**Gallus gallus Lanosterol 14alpha-demethylase (CYP51)**

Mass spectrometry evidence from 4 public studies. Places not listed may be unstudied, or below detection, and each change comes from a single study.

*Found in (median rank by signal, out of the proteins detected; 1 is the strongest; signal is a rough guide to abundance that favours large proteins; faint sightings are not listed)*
* chondrogenic micromass culture — rank 390 of 5900 (1 study)
* DT40 cells — rank 730 of 6100 (1 study)
* midbrain — rank 1600 of 5800 (1 study)
* embryonic fibroblasts — rank 1200 of 2300 (1 study)

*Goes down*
* day 15 vs day 1 of chondrogenic culture, in chondrogenic micromass cultures from chicken embryonic limb bud chondroprogenitor cells: 5.6x (n=3)
* day 6 vs day 1 of chondrogenic culture, in chondrogenic micromass cultures from chicken embryonic limb bud chondroprogenitor cells: 3.1x (n=3)